Title: Mus musculus Gdi2 (Rab GDP dissociation inhibitor beta) (entries 1 to 294 of 589)

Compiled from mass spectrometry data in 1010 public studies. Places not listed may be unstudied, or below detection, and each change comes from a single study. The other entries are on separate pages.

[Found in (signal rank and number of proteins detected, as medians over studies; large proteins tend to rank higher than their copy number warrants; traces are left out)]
• MutuDC cells — rank 32 of 6400 (1 study)
• preosteoclasts — rank 37 of 5600 (1 study)
• liver endothelial cells — rank 36 of 4100 (1 study)
• pancreatic cancer organoids — rank 45 of 5100 (1 study)
• mini-oocytes — rank 49 of 6000 (1 study)
• neocortex — rank 51 of 5100 (1 study)
• dorsal root ganglion macrophages — rank 36 of 1900 (1 study)
• lung fibroblasts — rank 72 of 7100 (1 study)
• germinal vesicle oocytes — rank 54 of 3800 (2 studies, 53 to 54)
• cortical cultures (Mus musculus with Human alphaherpesvirus 1) — rank 57 of 4100 (1 study)
• lens fiber cells — rank 43 of 2300 (1 study)
• pericytes — rank 65 of 5000 (1 study)
• liver sinusoidal endothelial cells — rank 78 of 6500 (1 study)
• cultured microglia — rank 82 of 7000 (1 study)
• late 2-cell embryo — rank 71 of 5200 (2 studies, 51 to 91)
• late 1-cell embryo — rank 72 of 5200 (2 studies, 54 to 89)
• blood progenitor cells — rank 94 of 8300 (1 study)
• E0771 cells — rank 84 of 6000 (1 study)
• calvarial osteoblasts — rank 76 of 4800 (1 study)
• full-grown oocytes — rank 63 of 3200 (2 studies, 56 to 70)
• activated splenocytes — rank 80 of 5000 (1 study)
• glomeruli — rank 110 of 9700 (1 study)
• spinal cord macrophages — rank 100 of 8400 (1 study)
• alveolar macrophages — rank 73 of 4000 (1 study)
• spinal cord neural stem cells — rank 85 of 5400 (1 study)
• embryonic cerebral cortex — rank 92 of 6200 (2 studies, 90 to 93)
• MII oocytes — rank 72 of 3800 (4 studies, 46 to 91)
• bone marrow pro/pre-B cells — rank 76 of 4200 (1 study)
• midbrain — rank 85 of 5100 (1 study)
• 8-cell embryo — rank 52 of 1900 (4 studies, 46 to 90)
• 2-cell embryo — rank 52 of 1800 (2 studies, 47 to 58)
• cortical neurons (Mus musculus with West Nile virus) — rank 86 of 4800 (1 study)
• 4-cell embryo — rank 52 of 1700 (4 studies, 48 to 88)
• peripheral nerve — rank 70 of 2900 (1 study)
• spleen B cells — rank 100 of 5900 (2 studies, 81 to 120)
• nucleus pulposus — rank 85 of 4300 (1 study)
• 1-cell embryo — rank 59 of 2000 (2 studies, 58 to 60)
• gastruloids — rank 96 of 5000 (1 study)
• AML cells — rank 100 of 5600 (1 study)
• lens — rank 77 of 3100 (2 studies, 48 to 110)
• astrocytes — rank 120 of 6800 (2 studies, 51 to 180)
• morula — rank 70 of 2400 (4 studies, 61 to 98)
• metaphase II oocytes — rank 58 of 1600 (1 study)
• retinal progenitor cells — rank 99 of 4700 (1 study)
• small intestine — rank 100 of 5200 (3 studies, 98 to 210)
• Hoxb8-derived macrophages — rank 100 of 5100 (2 studies, 66 to 140)
• B cells — rank 110 of 6000 (3 studies, 96 to 130)
• Ba/F3 cells — rank 100 of 4900 (3 studies, 100 to 130)
• mixed forebrain culture — rank 85 of 3300 (1 study)
• lung neutrophils — rank 94 of 4000 (2 studies, 91 to 97)
• activated B cells — rank 130 of 7800 (2 studies, 61 to 200)
• embryo head — rank 130 of 7400 (1 study)
• spleen — rank 120 of 6100 (13 studies, middle half 77 to 160)
• osteoclasts — rank 89 of 3400 (1 study)
• somites — rank 130 of 7500 (1 study)
• cecum — rank 100 of 4200 (1 study)
• corpus callosum — rank 110 of 5100 (2 studies, 81 to 140)
• blastocyst — rank 100 of 4200 (5 studies, 90 to 190)
• cortical neurons — rank 110 of 4900 (9 studies, middle half 100 to 150)
• embryo — rank 120 of 5400 (2 studies, 78 to 160)
• neural progenitor cells — rank 79 of 2400 (3 studies, 48 to 220)
• neural retina — rank 130 of 6200 (2 studies)
• tenocytes — rank 130 of 6200 (1 study)
• large intestine — rank 140 of 7300 (1 study)
• cortical thymic epithelial cells — rank 91 of 2900 (1 study)
• bEnd.3 cells — rank 120 of 5300 (2 studies, 84 to 160)
• peritoneal mast cells — rank 120 of 4700 (1 study)
• anterior presomitic mesoderm — rank 150 of 7500 (1 study)
• forepaw — rank 100 of 3500 (1 study)
• thymus — rank 160 of 7800 (3 studies, 54 to 220)
• microglia — rank 130 of 5600 (10 studies, middle half 76 to 170)
• proximal colon — rank 140 of 5900 (1 study)
• thalamus — rank 130 of 5200 (2 studies, 110 to 150)
• C2C12 cells — rank 140 of 6100 (2 studies, 100 to 180)
• distal colon — rank 140 of 6000 (1 study)
• pancreatic epithelial cells — rank 140 of 5400 (1 study)
• monocytic MDSCs — rank 80 of 1900 (1 study)
• peritoneal exudate cells — rank 130 of 4700 (1 study)
• posterior presomitic mesoderm — rank 160 of 7400 (1 study)
• iKras PDAC cells — rank 130 of 5100 (1 study)
• spleen T cells — rank 110 of 3300 (1 study)
• cortical GFP-negative cells — rank 120 of 3900 (2 studies, 92 to 150)
• neuroblastoma tumor — rank 170 of 8200 (2 studies, 120 to 220)
• oocytes and preimplantation embryos — rank 98 of 2600 (1 study)
• head — rank 150 of 5800 (1 study)
• circle of Willis — rank 120 of 4000 (1 study)
• LM3 cells — rank 150 of 5800 (1 study)
• sublingual gland — rank 120 of 3900 (1 study)
• cortico-hippocampal neurons — rank 120 of 3800 (1 study)
• preMegE bone marrow progenitors — rank 130 of 4200 (1 study)
• hepatocellular carcinoma tumor — rank 66 of 1100 (1 study)
• immortalized macrophages — rank 120 of 3400 (2 studies, 81 to 150)
• pre-B cells — rank 110 of 3000 (2 studies, 96 to 120)
• glomerular endothelial cells — rank 130 of 4000 (1 study)
• lymph node T cells — rank 170 of 7000 (1 study)
• epididymal white adipose tissue — rank 140 of 4800 (5 studies, 85 to 340)
• bone marrow-derived dendritic cells — rank 110 of 2900 (2 studies, 72 to 150)
• fibroblasts — rank 170 of 6400 (2 studies, 160 to 180)
• lacrimal gland — rank 81 of 1500 (1 study)
• pluripotent stem cells — rank 180 of 7000 (1 study)
• B16 cells — rank 160 of 5600 (1 study)
• tail tendon — rank 100 of 2300 (1 study)
• colon — rank 120 of 3300 (12 studies, middle half 100 to 150)
• muscle satellite cells — rank 110 of 2700 (1 study)
• hippocampal neurons — rank 190 of 7300 (2 studies, 180 to 190)
• visceral adipose tissue — rank 170 of 6300 (2 studies, 150 to 200)
• oocytes — rank 98 of 2000 (8 studies, middle half 75 to 120)
• colon (Mus musculus with Citrobacter rodentium) — rank 150 of 4700 (1 study)
• bone marrow monocytes — rank 140 of 4100 (1 study)
• T-cell blasts — rank 140 of 4100 (1 study)
• bone marrow-derived macrophages — rank 130 of 3600 (13 studies, middle half 88 to 160)
• skin fibroblasts — rank 160 of 5400 (1 study)
• cultured hippocampal neurons — rank 150 of 4400 (1 study)
• ventral mesencephalon — rank 86 of 1500 (1 study)
• primary neurons — rank 160 of 5000 (2 studies, 70 to 250)
• bone marrow neutrophils — rank 140 of 3700 (4 studies, 81 to 300)
• NCU10K cells — rank 140 of 3600 (1 study)
• splenic red pulp macrophages — rank 180 of 6400 (1 study)
• subcutaneous adipose tissue — rank 180 of 6200 (2 studies, 160 to 200)
• IMG microglial cells — rank 200 of 7700 (2 studies, 130 to 270)
• LLC cells — rank 170 of 5500 (1 study)
• alveolar type 2 cells — rank 140 of 3700 (1 study)
• medial forebrain bundle — rank 88 of 1500 (1 study)
• ML-1 cells — rank 190 of 7000 (1 study)
• preCFU-E bone marrow progenitors — rank 150 of 4400 (1 study)
• jejunum — rank 160 of 4500 (4 studies, 130 to 210)
• podocytes — rank 180 of 5500 (2 studies, 84 to 270)
• lung — rank 170 of 5000 (22 studies, middle half 130 to 210)
• medial prefrontal cortex — rank 120 of 2400 (1 study)
• blood myeloid cells — rank 190 of 6000 (1 study)
• Hoxb8-derived neutrophils — rank 150 of 3900 (1 study)
• lung tumor — rank 170 of 5000 (2 studies, 120 to 230)
• gonadal white adipocytes — rank 220 of 7600 (1 study)
• macrophages — rank 180 of 5500 (2 studies, 150 to 210)
• ovary — rank 210 of 6900 (2 studies, 170 to 240)
• ventral tegmental area — rank 140 of 3200 (1 study)
• cortical cultures — rank 130 of 2700 (2 studies, 62 to 200)
• prefrontal cortex — rank 190 of 5600 (4 studies, 160 to 210)
• marginal zone B cells — rank 180 of 4900 (1 study)
• forebrain — rank 170 of 4700 (2 studies, 130 to 210)
• neural stem cells — rank 150 of 3600 (4 studies, 84 to 250)
• splenic marginal zone B cells — rank 180 of 4900 (1 study)
• cardiac endothelial cells — rank 120 of 2100 (1 study)
• cytotoxic T cells — rank 210 of 6600 (5 studies, 170 to 220)
• bone marrow-derived dendritic cells (Mus musculus with Murine coronavirus) — rank 130 of 2600 (1 study)
• pancreas — rank 180 of 4800 (4 studies, 130 to 300)
• striatum — rank 180 of 4700 (11 studies, middle half 150 to 220)
• diaphragm — rank 200 of 6100 (1 study)
• stomach — rank 230 of 7700 (3 studies, 190 to 300)
• γδT17 cells — rank 210 of 6100 (1 study)
• back skin — rank 160 of 3600 (1 study)
• cerebral cortex — rank 180 of 4400 (16 studies, middle half 120 to 240)
• olfactory bulb — rank 160 of 3600 (3 studies, 81 to 430)
• caudate putamen — rank 100 of 1500 (1 study)
• BV-2 cells — rank 210 of 6000 (5 studies, 180 to 270)
• reprogrammed hepatocytes — rank 170 of 3800 (1 study)
• brain — rank 180 of 4400 (47 studies, middle half 130 to 250)
• small cell lung cancer cells — rank 210 of 5700 (1 study)
• pancreatic islets — rank 210 of 5500 (7 studies, 46 to 260)
• Th2 cells — rank 240 of 7200 (2 studies, 180 to 290)
• peritoneal macrophages — rank 230 of 6800 (1 study)
• Hoxb8 progenitor cells — rank 190 of 4800 (1 study)
• hippocampal slice culture — rank 120 of 1800 (1 study)
• cancer-associated fibroblasts — rank 210 of 5500 (1 study)
• spermatogonia — rank 220 of 5900 (2 studies, 200 to 240)
• cortical astrocytes — rank 240 of 6500 (1 study)
• NIH-3T3 cells — rank 190 of 4300 (9 studies, middle half 140 to 260)
• activated T cells — rank 140 of 2300 (1 study)
• mesangial cells — rank 180 of 3500 (1 study)
• hippocampus — rank 190 of 4100 (47 studies, middle half 140 to 290)
• kidney — rank 210 of 4800 (28 studies, middle half 170 to 310)
• submandibular gland — rank 190 of 3900 (1 study)
• rectus femoris muscle — rank 160 of 2700 (1 study)
• lymph node fibroblastic reticular cells — rank 160 of 2800 (1 study)
• leukemia stem cells — rank 240 of 6100 (2 studies, 180 to 310)
• embryonic stem cells — rank 220 of 4900 (26 studies, middle half 110 to 270)
• sciatic nerve — rank 230 of 5500 (6 studies, 52 to 440)
• testis — rank 230 of 5200 (9 studies, middle half 210 to 310)
• splenic CD4+ T cells — rank 130 of 1700 (1 study)
• embryonic fibroblasts — rank 220 of 4800 (26 studies, middle half 120 to 320)
• bone marrow — rank 160 of 2600 (5 studies, 160 to 280)
• spermatocytes — rank 260 of 7000 (1 study)
• CGR8 cells — rank 250 of 6000 (1 study)
• natural killer cells — rank 220 of 4600 (2 studies, 170 to 270)
• MPC3 cells — rank 160 of 2500 (1 study)
• T cells — rank 230 of 5100 (4 studies, 89 to 400)
• bone marrow-derived macrophages (Mus musculus with Mycobacterium avium) — rank 150 of 2100 (1 study)
• RAW264.7 cells (Mus musculus with Streptococcus suis) — rank 170 of 2800 (1 study)
• right atrium — rank 240 of 5500 (2 studies, 180 to 300)
• kidney glomerulus — rank 310 of 8800 (1 study)
• naive CD8+ T cells — rank 230 of 4700 (2 studies, 160 to 300)
• suprachiasmatic nucleus — rank 130 of 1500 (1 study)
• left atrium — rank 250 of 5300 (2 studies, 180 to 310)
• skin — rank 170 of 2600 (4 studies, 160 to 310)
• TtT/GF cells — rank 150 of 2000 (1 study)
• periodontal ligament — rank 77 of 500 (1 study)
• gonadal adipose tissue — rank 280 of 6400 (1 study)
• synovial fluid — rank 150 of 2000 (1 study)
• CD8+ T cells — rank 280 of 6500 (15 studies, middle half 180 to 390)
• bone marrow inflammatory monocytes — rank 280 of 6700 (1 study)
• BMA3.1A7 cells — rank 260 of 5500 (1 study)
• Hoxb8-FL cells — rank 180 of 2600 (1 study)
• MIN6 cells — rank 260 of 5600 (2 studies, 190 to 340)
• primary myoblasts — rank 250 of 5000 (2 studies, 120 to 390)
• kidney (Mus musculus with Mouse kidney parvovirus) — rank 160 of 2100 (1 study)
• RAW264.7 cells — rank 220 of 3800 (6 studies, 100 to 410)
• intestinal organoids — rank 240 of 4600 (3 studies, 200 to 410)
• hypothalamus — rank 230 of 3900 (9 studies, middle half 210 to 250)
• lineage-negative bone marrow cells — rank 230 of 4000 (1 study)
• fetal liver HSPCs — rank 230 of 3800 (1 study)
• muscle stem cells — rank 280 of 5900 (2 studies, 270 to 300)
• aorta — rank 200 of 2800 (6 studies, 160 to 430)
• ileum — rank 150 of 1600 (3 studies, 140 to 250)
• paw skin — rank 320 of 6900 (2 studies, 300 to 340)
• spinal cord stem cell cultures — rank 270 of 4900 (1 study)
• subcutaneous white adipose tissue — rank 300 of 6100 (3 studies, 230 to 350)
• intestine — rank 300 of 6000 (4 studies, 72 to 440)
• ileum (Mus musculus with Schistosoma mansoni) — rank 130 of 1100 (1 study)
• 3T3-L1 adipocytes — rank 210 of 3000 (1 study)
• Y1 cells — rank 230 of 3400 (1 study)
• middle cerebral artery — rank 130 of 1100 (1 study)
• CD4+ T cells — rank 310 of 6100 (9 studies, middle half 200 to 360)
• brainstem — rank 280 of 5000 (2 studies, 250 to 300)
• bronchoalveolar lavage fluid — rank 170 of 1900 (2 studies, 89 to 260)
• muscle — rank 240 of 3500 (3 studies, 180 to 240)
• cardiac outflow tract — rank 320 of 6200 (1 study)
• inhibitory forebrain neurons — rank 250 of 3800 (1 study)
• superior mesenteric artery — rank 200 of 2400 (1 study)
• intestinal dendritic cells — rank 98 of 580 (1 study)
• reticulocytes — rank 180 of 2000 (1 study)
• CLU177 cells — rank 270 of 4100 (1 study)
• cerebellum — rank 250 of 3500 (12 studies, middle half 160 to 390)
• C2C12 myoblasts — rank 170 of 1700 (1 study)
• granulosa cells — rank 240 of 3200 (1 study)
• calvaria — rank 280 of 4600 (1 study)
• saliva — rank 220 of 2700 (1 study)
• cortex — rank 210 of 2500 (5 studies, 120 to 420)
• cornea — rank 130 of 1000 (2 studies, 120 to 140)
• aortic arch — rank 180 of 1700 (3 studies, 120 to 220)
• Pfa1 cells — rank 280 of 4100 (1 study)
• cochlea — rank 160 of 1300 (1 study)
• hematopoietic progenitor cells — rank 360 of 6600 (1 study)
• bone marrow stromal cells — rank 120 of 800 (1 study)
• induced regulatory T cells — rank 270 of 3800 (1 study)
• Neuro-2a cells — rank 320 of 5200 (4 studies, 130 to 420)
• frontal cortex — rank 290 of 4200 (3 studies, 110 to 530)
• Paneth cells (Mus musculus with Salmonella enterica) — rank 300 of 4600 (1 study)
• forearm bone — rank 360 of 6400 (1 study)
• naive CD4+ T cells — rank 260 of 3500 (4 studies, 99 to 370)
• immortalized bone marrow-derived macrophages — rank 300 of 4400 (5 studies, 73 to 360)
• Paneth cells — rank 310 of 4600 (1 study)
• heart infarct border zone — rank 250 of 2900 (1 study)
• LSK hematopoietic stem and progenitor cells — rank 180 of 1500 (1 study)
• brain endothelial cells — rank 260 of 3100 (7 studies, 46 to 380)
• adipose tissue — rank 380 of 6500 (1 study)
• small mesenteric artery — rank 150 of 1100 (1 study)
• colonic mucus — rank 180 of 1500 (1 study)
• kidney medullary cells — rank 300 of 4200 (1 study)
• N9 microglia — rank 380 of 6300 (1 study)
• motor cortex — rank 220 of 2100 (1 study)
• nucleus accumbens — rank 200 of 1700 (4 studies, 100 to 310)
• Purkinje cells — rank 240 of 2600 (1 study)
• Hepa 1-6 cells — rank 380 of 6100 (2 studies, 280 to 480)
• aortic root — rank 240 of 2400 (1 study)
• blood basophils — rank 300 of 3700 (1 study)
• lung adenocarcinoma cells — rank 370 of 5500 (1 study)
• mIMCD-3 cells — rank 350 of 5100 (2 studies, 200 to 500)
• hippocampal CA pyramidal cell layer — rank 310 of 3800 (1 study)
• lung tumor-derived cells — rank 210 of 1800 (1 study)
• AML12 cells — rank 320 of 4100 (3 studies, 170 to 340)
• dentate gyrus granule cell layer — rank 310 of 3700 (1 study)
• intestinal epithelial cells — rank 440 of 7300 (1 study)
• liver — rank 350 of 4500 (97 studies, middle half 240 to 450)
• pancreatic cancer cells — rank 440 of 7100 (1 study)
• Th17 cells — rank 350 of 4600 (2 studies, 220 to 480)
• pancreatic beta cells — rank 270 of 2700 (2 studies, 270 to 280)
• MEF cells — rank 380 of 5100 (1 study)
• pelvis — rank 420 of 6100 (1 study)
• mammary tumor cells — rank 290 of 2800 (2 studies, 140 to 430)
• colon absorptive progenitor cells — rank 220 of 1600 (1 study)
• cornea (Mus musculus with Homo sapiens) — rank 160 of 830 (1 study)
• J774A.1 cells — rank 420 of 5900 (1 study)
• spinal cord — rank 320 of 3300 (6 studies, 96 to 400)
• skeletal muscle endothelial cells — rank 160 of 810 (1 study)
• lung endothelial cells — rank 170 of 900 (1 study)
• colon crypt stem cells — rank 220 of 1600 (1 study)
• colon secretory progenitor cells — rank 190 of 1100 (1 study)
• brown adipose tissue — rank 350 of 3800 (12 studies, middle half 290 to 370)
• colon epithelial cells — rank 390 of 4700 (5 studies, 140 to 550)
• dorsal root ganglion — rank 500 of 7900 (3 studies, 200 to 660)
• tear fluid — rank 210 of 1300 (2 studies, 190 to 220)
• pulmonary artery smooth muscle cells — rank 270 of 2200 (1 study)
• embryonic heart ventricle — rank 130 of 500 (1 study)
• colon enterocytes — rank 220 of 1500 (1 study)